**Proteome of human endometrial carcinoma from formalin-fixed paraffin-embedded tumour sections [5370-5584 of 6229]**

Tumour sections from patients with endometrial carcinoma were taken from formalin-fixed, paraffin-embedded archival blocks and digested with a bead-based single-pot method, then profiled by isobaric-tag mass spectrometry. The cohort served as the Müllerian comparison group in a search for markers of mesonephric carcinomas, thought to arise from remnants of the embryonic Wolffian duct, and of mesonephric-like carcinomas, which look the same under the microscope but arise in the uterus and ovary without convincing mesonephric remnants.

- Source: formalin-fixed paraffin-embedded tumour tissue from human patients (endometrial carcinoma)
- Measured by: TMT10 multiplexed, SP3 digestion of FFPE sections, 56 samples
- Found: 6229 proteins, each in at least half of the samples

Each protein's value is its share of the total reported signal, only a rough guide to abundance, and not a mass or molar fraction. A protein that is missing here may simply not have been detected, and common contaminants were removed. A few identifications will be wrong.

5370. USF1 (Upstream stimulatory factor 1) — 14 ppm, found in 40 of 56
5371. CIAO2A (Cytosolic iron-sulfur assembly component 2A) — 14 ppm, found in 48 of 56
5372. POLR2D (DNA-directed RNA polymerase II subunit RPB4) — 14 ppm, found in 48 of 56
5373. ACBD6 (Acyl-CoA-binding domain-containing protein 6) — 14 ppm, found in 40 of 56
5374. RPP25 (Ribonuclease P protein subunit p25) — 13 ppm, found in 48 of 56
5375. QPCTL (Glutaminyl-peptide cyclotransferase-like protein) — 13 ppm
5376. MAEA (E3 ubiquitin-protein transferase MAEA) — 13 ppm, found in 40 of 56
5377. SYNJ2 (Synaptojanin-2) — 13 ppm, found in 48 of 56
5378. NME7 (Nucleoside diphosphate kinase homolog 7) — 13 ppm, found in 48 of 56
5379. POLR1D (DNA-directed RNA polymerases I and III subunit RPAC2) — 13 ppm
5380. ZNF451 (E3 SUMO-protein ligase ZNF451) — 13 ppm, found in 40 of 56
5381. CANT1 (Soluble calcium-activated nucleotidase 1) — 13 ppm, found in 40 of 56
5382. SH3BP4 (SH3 domain-binding protein 4) — 13 ppm, found in 32 of 56
5383. SPEG (Striated muscle preferentially expressed protein kinase) — 13 ppm, found in 32 of 56
5384. TMEM120A (Transmembrane protein 120A) — 13 ppm, found in 48 of 56
5385. PYGO2 (Pygopus homolog 2) — 13 ppm, found in 40 of 56
5386. SMC6 (Structural maintenance of chromosomes protein 6) — 13 ppm, found in 48 of 56
5387. UQCC1 (Ubiquinol-cytochrome c reductase complex assembly factor 1) — 13 ppm, found in 32 of 56
5388. GLMN (Glomulin) — 13 ppm
5389. MCF2L (Guanine nucleotide exchange factor DBS) — 13 ppm, found in 40 of 56
5390. MTHFR (Methylenetetrahydrofolate reductase (NADPH)) — 13 ppm, found in 40 of 56
5391. COQ3 (Ubiquinone biosynthesis O-methyltransferase, mitochondrial) — 13 ppm, found in 40 of 56
5392. RNF123 (E3 ubiquitin-protein ligase RNF123) — 13 ppm, found in 48 of 56
5393. SLX9 (Ribosome biogenesis protein SLX9 homolog) — 13 ppm
5394. KDM1B (Lysine-specific histone demethylase 2) — 13 ppm, found in 40 of 56
5395. CSGALNACT2 (Chondroitin sulfate N-acetylgalactosaminyltransferase 2) — 13 ppm, found in 32 of 56
5396. SCFD2 (Sec1 family domain-containing protein 2) — 13 ppm, found in 40 of 56
5397. EMG1 (Ribosomal RNA small subunit methyltransferase NEP1) — 13 ppm, found in 32 of 56
5398. RAB6B (Ras-related protein Rab-6B) — 13 ppm, found in 48 of 56
5399. CALCOCO1 (Calcium-binding and coiled-coil domain-containing protein 1) — 13 ppm, found in 40 of 56
5400. EPDR1 (Mammalian ependymin-related protein 1) — 13 ppm, found in 48 of 56
5401. MOSPD2 (Motile sperm domain-containing protein 2) — 13 ppm, found in 48 of 56
5402. SMAP1 (Stromal membrane-associated protein 1) — 13 ppm, found in 40 of 56
5403. SLC39A11 (Zinc transporter ZIP11) — 13 ppm, found in 48 of 56
5404. SULT2B1 (Sulfotransferase 2B1) — 13 ppm, found in 32 of 56
5405. COBL (Protein cordon-bleu) — 13 ppm, found in 40 of 56
5406. MAN1A1 (Mannosyl-oligosaccharide 1,2-alpha-mannosidase IA) — 13 ppm, found in 48 of 56
5407. SMG8 (Nonsense-mediated mRNA decay factor SMG8) — 13 ppm, found in 40 of 56
5408. SCIN (Scinderin) — 13 ppm, found in 32 of 56
5409. APC (Adenomatous polyposis coli protein) — 13 ppm, found in 40 of 56
5410. C11orf68 (UPF0696 protein C11orf68) — 13 ppm, found in 40 of 56
5411. TTC7B (Tetratricopeptide repeat protein 7B) — 13 ppm, found in 40 of 56
5412. RIOK2 (Serine/threonine-protein kinase RIO2) — 13 ppm, found in 40 of 56
5413. KIRREL1 (Kin of IRRE-like protein 1) — 13 ppm, found in 48 of 56
5414. POLR2G (DNA-directed RNA polymerase II subunit RPB7) — 13 ppm, found in 32 of 56
5415. DMXL2 (DmX-like protein 2) — 13 ppm
5416. TDRD7 (Tudor domain-containing protein 7) — 13 ppm, found in 48 of 56
5417. GIMAP7 (GTPase IMAP family member 7) — 13 ppm, found in 40 of 56
5418. ATXN3 (Ataxin-3) — 13 ppm, found in 48 of 56
5419. PRKD2 (Serine/threonine-protein kinase D2) — 13 ppm
5420. MSL1 (Male-specific lethal 1 homolog) — 13 ppm, found in 48 of 56
5421. ZNF592 (Zinc finger protein 592) — 13 ppm, found in 48 of 56
5422. MXRA8 (Matrix remodeling-associated protein 8) — 13 ppm, found in 32 of 56
5423. CAPN13 (Calpain-13) — 13 ppm, found in 48 of 56
5424. JSRP1 (Junctional sarcoplasmic reticulum protein 1) — 13 ppm, found in 32 of 56
5425. CDC42EP3 (Cdc42 effector protein 3) — 13 ppm, found in 48 of 56
5426. NOM1 (Nucleolar MIF4G domain-containing protein 1) — 13 ppm
5427. MTMR2 (Phosphatidylinositol-3,5-bisphosphate 3-phosphatase MTMR2) — 13 ppm
5428. MMP7 (Matrilysin) — 13 ppm, found in 48 of 56
5429. PPP1R14A (Protein phosphatase 1 regulatory subunit 14A) — 13 ppm
5430. GET1 (Guided entry of tail-anchored proteins factor 1) — 13 ppm, found in 40 of 56
5431. PRPF38A (Pre-mRNA-splicing factor 38A) — 13 ppm, found in 40 of 56
5432. AGAP1 (Arf-GAP with GTPase, ANK repeat and PH domain-containing protein 1) — 13 ppm, found in 40 of 56
5433. RPF2 (Ribosome production factor 2 homolog) — 13 ppm, found in 48 of 56
5434. MRPS34 (Small ribosomal subunit protein mS34) — 13 ppm, found in 32 of 56
5435. CACHD1 (VWFA and cache domain-containing protein 1) — 13 ppm, found in 32 of 56
5436. EPG5 (Ectopic P granules protein 5 homolog) — 13 ppm, found in 40 of 56
5437. MAPRE3 (Microtubule-associated protein RP/EB family member 3) — 13 ppm, found in 32 of 56
5438. EEF1A2 (Elongation factor 1-alpha 2) — 13 ppm, found in 32 of 56
5439. IGLC7 (Immunoglobulin lambda constant 7) — 13 ppm, found in 40 of 56
5440. GNLY (Granulysin) — 13 ppm, found in 40 of 56
5441. FAM193B (Protein FAM193B) — 13 ppm
5442. SHROOM3 (Protein Shroom3) — 13 ppm, found in 32 of 56
5443. SIK3 (Serine/threonine-protein kinase SIK3) — 13 ppm, found in 48 of 56
5444. SHANK2 (SH3 and multiple ankyrin repeat domains protein 2) — 13 ppm, found in 40 of 56
5445. MAPKAPK3 (MAP kinase-activated protein kinase 3) — 13 ppm, found in 48 of 56
5446. GMEB1 (Glucocorticoid modulatory element-binding protein 1) — 13 ppm, found in 40 of 56
5447. BUD13 (BUD13 homolog) — 13 ppm, found in 32 of 56
5448. SASH3 (SAM and SH3 domain-containing protein 3) — 13 ppm, found in 48 of 56
5449. PLBD1 (Phospholipase B-like 1) — 13 ppm, found in 48 of 56
5450. PBX2 (Pre-B-cell leukemia transcription factor 2) — 13 ppm
5451. TTC27 (Tetratricopeptide repeat protein 27) — 13 ppm, found in 32 of 56
5452. TYK2 (Non-receptor tyrosine-protein kinase TYK2) — 13 ppm, found in 32 of 56
5453. TERF2 (Telomeric repeat-binding factor 2) — 13 ppm, found in 48 of 56
5454. PRR12 (Proline-rich protein 12) — 13 ppm, found in 48 of 56
5455. METTL1 (tRNA (guanine-N(7)-)-methyltransferase) — 13 ppm, found in 40 of 56
5456. ZBTB20 (Zinc finger and BTB domain-containing protein 20) — 13 ppm
5457. VSIR (V-type immunoglobulin domain-containing suppressor of T-cell activation) — 13 ppm, found in 48 of 56
5458. ABI3 (ABI gene family member 3) — 13 ppm, found in 40 of 56
5459. PAN3 (PAN2-PAN3 deadenylation complex subunit PAN3) — 13 ppm, found in 40 of 56
5460. HDAC4 (Histone deacetylase 4) — 13 ppm
5461. GATD1 (Glutamine amidotransferase-like class 1 domain-containing protein 1) — 12 ppm, found in 40 of 56
5462. RPS19BP1 (Active regulator of SIRT1) — 12 ppm
5463. TMEM201 (Transmembrane protein 201) — 12 ppm, found in 48 of 56
5464. COPRS (Coordinator of PRMT5 and differentiation stimulator) — 12 ppm, found in 48 of 56
5465. TMA16 (Translation machinery-associated protein 16) — 12 ppm, found in 32 of 56
5466. CASP8 (Caspase-8) — 12 ppm
5467. ADI1 (Acireductone dioxygenase) — 12 ppm, found in 32 of 56
5468. IGHV3-15 (Immunoglobulin heavy variable 3-15) — 12 ppm
5469. LIMS4 (LIM and senescent cell antigen-like-containing domain protein 4) — 12 ppm, found in 48 of 56
5470. SSC5D (Soluble scavenger receptor cysteine-rich domain-containing protein SSC5D) — 12 ppm, found in 48 of 56
5471. DEF6 (Differentially expressed in FDCP 6 homolog) — 12 ppm, found in 40 of 56
5472. RILPL1 (RILP-like protein 1) — 12 ppm, found in 32 of 56
5473. SERPINB5 (Serpin B5) — 12 ppm, found in 48 of 56
5474. PHF21A (PHD finger protein 21A) — 12 ppm, found in 48 of 56
5475. TSPAN9 (Tetraspanin-9) — 12 ppm, found in 32 of 56
5476. KLHDC4 (Kelch domain-containing protein 4) — 12 ppm, found in 48 of 56
5477. AKAP10 (A-kinase anchor protein 10, mitochondrial) — 12 ppm, found in 40 of 56
5478. PJA1 (E3 ubiquitin-protein ligase Praja-1) — 12 ppm, found in 48 of 56
5479. REEP3 (Receptor expression-enhancing protein 3) — 12 ppm, found in 40 of 56
5480. SOX6 (Transcription factor SOX-6) — 12 ppm, found in 32 of 56
5481. STXBP4 (Syntaxin-binding protein 4) — 12 ppm, found in 32 of 56
5482. RERG (Ras-related and estrogen-regulated growth inhibitor) — 12 ppm
5483. NTN1 (Netrin-1) — 12 ppm, found in 48 of 56
5484. CIAO2B (Cytosolic iron-sulfur assembly component 2B) — 12 ppm
5485. FNTB (Protein farnesyltransferase subunit beta) — 12 ppm, found in 48 of 56
5486. TDP1 (Tyrosyl-DNA phosphodiesterase 1) — 12 ppm, found in 40 of 56
5487. EPHA7 (Ephrin type-A receptor 7) — 12 ppm, found in 40 of 56
5488. WWC3 (Protein WWC3) — 12 ppm, found in 48 of 56
5489. RPP38 (Ribonuclease P protein subunit p38) — 12 ppm, found in 32 of 56
5490. WBP4 (WW domain-binding protein 4) — 12 ppm, found in 40 of 56
5491. CUL9 (Cullin-9) — 12 ppm, found in 48 of 56
5492. RASAL2 (Ras GTPase-activating protein nGAP) — 12 ppm, found in 40 of 56
5493. DOK1 (Docking protein 1) — 12 ppm
5494. ZNF503 (Zinc finger protein 503) — 12 ppm, found in 40 of 56
5495. COBLL1 (Cordon-bleu protein-like 1) — 12 ppm, found in 40 of 56
5496. ZHX2 (Zinc fingers and homeoboxes protein 2) — 12 ppm, found in 32 of 56
5497. FAM177A1 (Protein FAM177A1) — 12 ppm
5498. DHRS11 (Dehydrogenase/reductase SDR family member 11) — 12 ppm, found in 48 of 56
5499. LPGAT1 (Acyl-CoA:lysophosphatidylglycerol acyltransferase 1) — 12 ppm, found in 48 of 56
5500. RPS6KA5 (Ribosomal protein S6 kinase alpha-5) — 12 ppm, found in 40 of 56
5501. ISCA2 (Iron-sulfur cluster assembly 2 homolog, mitochondrial) — 12 ppm, found in 48 of 56
5502. HGH1 (Protein HGH1 homolog) — 12 ppm, found in 32 of 56
5503. MTHFSD (Methenyltetrahydrofolate synthase domain-containing protein) — 12 ppm, found in 40 of 56
5504. SYTL4 (Synaptotagmin-like protein 4) — 12 ppm, found in 32 of 56
5505. GNPDA2 (Glucosamine-6-phosphate deaminase 2) — 12 ppm, found in 32 of 56
5506. LNPEP (Leucyl-cystinyl aminopeptidase) — 12 ppm, found in 32 of 56
5507. RIPK1 (Receptor-interacting serine/threonine-protein kinase 1) — 12 ppm, found in 40 of 56
5508. TRMT61A (tRNA (adenine(58)-N(1))-methyltransferase catalytic subunit TRMT61A) — 12 ppm, found in 40 of 56
5509. ATP1A2 (Sodium/potassium-transporting ATPase subunit alpha-2) — 12 ppm, found in 40 of 56
5510. CEACAM1 (Cell adhesion molecule CEACAM1) — 12 ppm
5511. IPO11 (Importin-11) — 12 ppm, found in 32 of 56
5512. TGM4 (Protein-glutamine gamma-glutamyltransferase 4) — 12 ppm, found in 32 of 56
5513. AATF (Protein AATF) — 12 ppm, found in 40 of 56
5514. FERRY3 (Ferry endosomal RAB5 effector complex subunit 3) — 12 ppm, found in 40 of 56
5515. KDM4B (Lysine-specific demethylase 4B) — 12 ppm, found in 40 of 56
5516. GAS7 (Growth arrest-specific protein 7) — 12 ppm, found in 32 of 56
5517. TOPBP1 (DNA topoisomerase 2-binding protein 1) — 12 ppm, found in 40 of 56
5518. BSDC1 (BSD domain-containing protein 1) — 12 ppm, found in 48 of 56
5519. LIG4 (DNA ligase 4) — 12 ppm, found in 40 of 56
5520. CIAO1 (Probable cytosolic iron-sulfur protein assembly protein CIAO1) — 12 ppm
5521. CEP152 (Centrosomal protein of 152 kDa) — 12 ppm, found in 32 of 56
5522. SNX11 (Sorting nexin-11) — 12 ppm, found in 32 of 56
5523. STIM2 (Stromal interaction molecule 2) — 12 ppm, found in 40 of 56
5524. ZBTB21 (Zinc finger and BTB domain-containing protein 21) — 12 ppm
5525. CAMK1 (Calcium/calmodulin-dependent protein kinase type 1) — 12 ppm, found in 40 of 56
5526. RPA3 (Replication protein A 14 kDa subunit) — 12 ppm, found in 40 of 56
5527. ZFAND5 (AN1-type zinc finger protein 5) — 12 ppm, found in 48 of 56
5528. KHNYN (Protein KHNYN) — 12 ppm, found in 40 of 56
5529. POLA2 (DNA polymerase alpha subunit B) — 12 ppm, found in 40 of 56
5530. KIF1B (Kinesin-like protein KIF1B) — 12 ppm, found in 40 of 56
5531. BCAT2 (Branched-chain-amino-acid aminotransferase, mitochondrial) — 12 ppm, found in 32 of 56
5532. TDP2 (Tyrosyl-DNA phosphodiesterase 2) — 12 ppm, found in 32 of 56
5533. URB2 (Unhealthy ribosome biogenesis protein 2 homolog) — 12 ppm, found in 40 of 56
5534. FES (Tyrosine-protein kinase Fes/Fps) — 12 ppm, found in 48 of 56
5535. LRRC8A (Volume-regulated anion channel subunit LRRC8A) — 12 ppm, found in 40 of 56
5536. MT1F (Metallothionein-1F) — 12 ppm, found in 32 of 56
5537. TUT4 (Terminal uridylyltransferase 4) — 12 ppm, found in 32 of 56
5538. EFR3A (Protein EFR3 homolog A) — 12 ppm, found in 32 of 56
5539. ADAM15 (Disintegrin and metalloproteinase domain-containing protein 15) — 12 ppm, found in 48 of 56
5540. TAOK2 (Serine/threonine-protein kinase TAO2) — 12 ppm, found in 40 of 56
5541. ZNF593 (Zinc finger protein 593) — 12 ppm, found in 48 of 56
5542. DYNLT1 (Dynein light chain Tctex-type 1) — 12 ppm, found in 48 of 56
5543. CYTH3 (Cytohesin-3) — 12 ppm, found in 48 of 56
5544. SCYL3 (Protein-associating with the carboxyl-terminal domain of ezrin) — 12 ppm, found in 40 of 56
5545. PPP2R2D (Serine/threonine-protein phosphatase 2A 55 kDa regulatory subunit B delta isoform) — 12 ppm, found in 40 of 56
5546. WDR24 (GATOR2 complex protein WDR24) — 12 ppm, found in 32 of 56
5547. CHMP4C (Charged multivesicular body protein 4c) — 12 ppm, found in 40 of 56
5548. P3H4 (Endoplasmic reticulum protein SC65) — 12 ppm, found in 32 of 56
5549. TMEM131 (Transmembrane protein 131) — 12 ppm, found in 40 of 56
5550. MZT2B (Mitotic-spindle organizing protein 2B) — 12 ppm
5551. UPRT (Uracil phosphoribosyltransferase homolog) — 12 ppm, found in 40 of 56
5552. UNG (Uracil-DNA glycosylase) — 12 ppm, found in 32 of 56
5553. MIEN1 (Migration and invasion enhancer 1) — 11 ppm, found in 48 of 56
5554. MKRN1 (E3 ubiquitin-protein ligase makorin-1) — 11 ppm, found in 40 of 56
5555. CYP4F2 (Cytochrome P450 4F2) — 11 ppm, found in 40 of 56
5556. OLFM4 (Olfactomedin-4) — 11 ppm, found in 48 of 56
5557. CRTC1 (CREB-regulated transcription coactivator 1) — 11 ppm, found in 32 of 56
5558. NADK (NAD kinase) — 11 ppm, found in 40 of 56
5559. RBMX2 (RNA-binding motif protein, X-linked 2) — 11 ppm, found in 40 of 56
5560. ZFYVE26 (Zinc finger FYVE domain-containing protein 26) — 11 ppm, found in 40 of 56
5561. TRUB2 (Pseudouridylate synthase TRUB2, mitochondrial) — 11 ppm, found in 32 of 56
5562. MRPS16 (Small ribosomal subunit protein bS16m) — 11 ppm, found in 32 of 56
5563. SPOUT1 (28S rRNA (uridine-N(3))-methyltransferase) — 11 ppm, found in 40 of 56
5564. CPXM1 (Probable carboxypeptidase X1) — 11 ppm, found in 32 of 56
5565. EGFL7 (Epidermal growth factor-like protein 7) — 11 ppm, found in 40 of 56
5566. PICK1 (PRKCA-binding protein) — 11 ppm, found in 32 of 56
5567. TRIM16 (Tripartite motif-containing protein 16) — 11 ppm, found in 32 of 56
5568. MSRB3 (Methionine-R-sulfoxide reductase B3) — 11 ppm, found in 40 of 56
5569. SELENON (Selenoprotein N) — 11 ppm, found in 32 of 56
5570. CHML (Rab proteins geranylgeranyltransferase component A 2) — 11 ppm, found in 32 of 56
5571. NAV2 (Neuron navigator 2) — 11 ppm, found in 32 of 56
5572. ST6GAL1 (Beta-galactoside alpha-2,6-sialyltransferase 1) — 11 ppm, found in 40 of 56
5573. ATN1 (Atrophin-1) — 11 ppm
5574. PRORP (Mitochondrial ribonuclease P catalytic subunit) — 11 ppm, found in 48 of 56
5575. ZNF280D (Zinc finger protein 280D) — 11 ppm, found in 40 of 56
5576. SSBP4 (Single-stranded DNA-binding protein 4) — 11 ppm, found in 32 of 56
5577. ALS2 (Alsin) — 11 ppm, found in 32 of 56
5578. MEX3D (RNA-binding protein MEX3D) — 11 ppm, found in 48 of 56
5579. NSL1 (Kinetochore-associated protein NSL1 homolog) — 11 ppm, found in 32 of 56
5580. ITCH (E3 ubiquitin-protein ligase Itchy homolog) — 11 ppm, found in 40 of 56
5581. CLDND1 (Claudin domain-containing protein 1) — 11 ppm, found in 32 of 56
5582. STS (Steryl-sulfatase) — 11 ppm, found in 40 of 56
5583. MRGBP (MRG/MORF4L-binding protein) — 11 ppm, found in 40 of 56
5584. NFATC2IP (NFATC2-interacting protein) — 11 ppm, found in 32 of 56